Pseudomonas aeruginosa PA0602 (Probable binding protein component of ABC transporter) [Q9I5T6]

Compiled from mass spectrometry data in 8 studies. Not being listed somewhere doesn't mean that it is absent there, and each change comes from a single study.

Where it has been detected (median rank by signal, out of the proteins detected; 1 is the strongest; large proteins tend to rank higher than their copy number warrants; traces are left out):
cultured cells; no. 1800 of 3800 (5 studies, 860 to 2300)
cultured cells (Pseudomonas aeruginosa with Pseudomonas phage phiKZ); no. 2000 of 3300 (1 study)
cultured cells (Pseudomonas aeruginosa with Pseudomonas phage WCHPA-P1); no. 2300 of 3400 (1 study)

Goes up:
oxaborole-resistant mutant 5 vs wild type [Pseudomonas aeruginosa cultured in LB medium to early stationary phase]: quantified only in Mutant 5 (n=4)
oxaborole-resistant mutant 7 vs wild type [Pseudomonas aeruginosa cultured in LB medium to early stationary phase]: quantified only in Mutant 7 (n=4)
oxaborole-resistant mutant 11 vs wild type [Pseudomonas aeruginosa cultured in LB medium to early stationary phase]: quantified only in Mutant 11 (n=4)

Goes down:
carbenicillin (4 h) vs untreated 4 h control [Pseudomonas aeruginosa clinical isolate LESB58 grown in cation-adjusted Mueller-Hinton broth]: 4.2-fold (n=4)